== Rattus norvegicus EFR3 homolog B (Efr3b) ==

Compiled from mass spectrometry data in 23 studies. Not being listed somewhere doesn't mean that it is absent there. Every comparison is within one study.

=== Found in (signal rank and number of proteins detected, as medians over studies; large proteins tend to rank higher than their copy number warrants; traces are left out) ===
nucleus accumbens: no. 1500 of 5900 (2 studies, 770 to 2200)
cerebellum molecular layer: no. 1500 of 5100 (1 study)
spinal cord: no. 1800 of 6700 (2 studies, 310 to 3300)
medial amygdala: no. 1500 of 4500 (1 study)
frontal cortex: no. 1800 of 5800 (2 studies, 1200 to 2300)
INS-1 cells: no. 1800 of 5000 (1 study)
neocortex: no. 1500 of 3300 (1 study)
INS-1E cells: no. 2700 of 10000 (1 study)
hippocampus: no. 2000 of 4600 (8 studies, middle half 1500 to 2200)
cerebellar white matter: no. 2200 of 4900 (1 study)
medial prefrontal cortex: no. 2100 of 4500 (1 study)
brain: no. 2000 of 3900 (3 studies, 1400 to 2600)
neurointermediate lobe of pituitary: no. 3100 of 7400 (2 studies, 2400 to 3800)

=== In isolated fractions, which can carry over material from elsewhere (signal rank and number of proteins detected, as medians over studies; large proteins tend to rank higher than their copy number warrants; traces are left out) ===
frontal cortex, synaptosomes: no. 850 of 6700 (1 study)
INS-1E cells, nucleus: no. 1500 of 9300 (1 study)
INS-1E cells, membranes: no. 1500 of 9300 (1 study)

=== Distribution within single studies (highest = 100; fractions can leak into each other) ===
fractions of INS-1E cells: nucleus 100, membranes 72, whole 35, cytoplasm 5

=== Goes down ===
thapsigargin 200 nM (24 h) vs untreated [rat INS-1E insulinoma cells]: 1.5× (n=2)

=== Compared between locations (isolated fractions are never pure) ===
cytoplasm vs total lysate [Rattus norvegicus INS-1E cells]: 8.5× lower (n=3)
membrane fraction vs total lysate [Rattus norvegicus INS-1E cells]: 1.6× higher (n=3)
nucleus vs total lysate [Rattus norvegicus INS-1E cells]: 2.7× higher (n=3)